Oryza sativa Os04g0688100 (Peroxidase) [Q7XSV2]

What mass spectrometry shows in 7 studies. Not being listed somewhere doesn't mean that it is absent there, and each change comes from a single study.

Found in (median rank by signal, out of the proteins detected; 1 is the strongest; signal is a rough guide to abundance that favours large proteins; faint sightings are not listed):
* seedling: no. 45 of 4200 (1 study)
* leaf: no. 180 of 7500 (5 studies, 140 to 6200)
* leaf (Oryza sativa with Schizotetranychus oryzae): no. 76 of 510 (1 study)
* shoot: no. 860 of 4300 (1 study)
* shoot (Oryza sativa with Rhizoctonia solani): no. 870 of 4300 (1 study)
* seed: no. 1600 of 6000 (1 study)

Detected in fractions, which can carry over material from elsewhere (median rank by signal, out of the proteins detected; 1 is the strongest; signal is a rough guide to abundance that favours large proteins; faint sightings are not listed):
* shoot, extracellular vesicles (Oryza sativa with Rhizoctonia solani): no. 830 of 3300 (1 study)
* shoot, extracellular vesicles: no. 1000 of 3900 (1 study)

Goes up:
* Schizotetranychus oryzae infestation vs control, in leaves of greenhouse-grown Oryza sativa cv. Nipponbare plants: 2.2× (n=3)

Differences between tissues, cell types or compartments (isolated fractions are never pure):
* seed vs leaf, in Oryza sativa: 9.9× lower (n=3)